== Gamma-crystallin N-B (crygnb), Danio rerio [Q6DGY7] ==

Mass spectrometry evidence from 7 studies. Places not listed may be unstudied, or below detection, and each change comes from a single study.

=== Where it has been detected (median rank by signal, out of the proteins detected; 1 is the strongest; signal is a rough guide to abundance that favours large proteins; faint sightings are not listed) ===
• embryo — rank 82 of 4100 (2 studies, 79 to 84)
• eye — rank 120 of 1700 (2 studies, 56 to 180)
• larva — rank 100 of 1100 (2 studies, 80 to 130)

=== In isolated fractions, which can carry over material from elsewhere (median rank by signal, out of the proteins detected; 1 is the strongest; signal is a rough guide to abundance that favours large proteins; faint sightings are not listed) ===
• lens, nucleus — rank 19 of 1500 (1 study)
• lens, cortex — rank 27 of 1600 (1 study)

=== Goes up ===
• bbs1 knockout vs wild type [whole eyes of adult zebrafish]: 2.5-fold (n=4)

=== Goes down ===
• eif2b3 knockout vs wild type [deyolked whole zebrafish larvae]: 2.1-fold (n=3)